TGGT1_257340 Ras family protein in Toxoplasma gondii

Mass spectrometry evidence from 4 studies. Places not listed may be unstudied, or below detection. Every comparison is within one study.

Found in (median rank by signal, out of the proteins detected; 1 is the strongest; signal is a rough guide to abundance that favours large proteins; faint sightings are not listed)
tachyzoites; #2000 of 4800 (2 studies, 1400 to 2600)
cultured cells; #1700 of 2600 (1 study)

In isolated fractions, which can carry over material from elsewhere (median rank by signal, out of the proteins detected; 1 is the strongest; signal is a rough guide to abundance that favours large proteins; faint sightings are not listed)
tachyzoites, exosomes; #27 of 320 (1 study)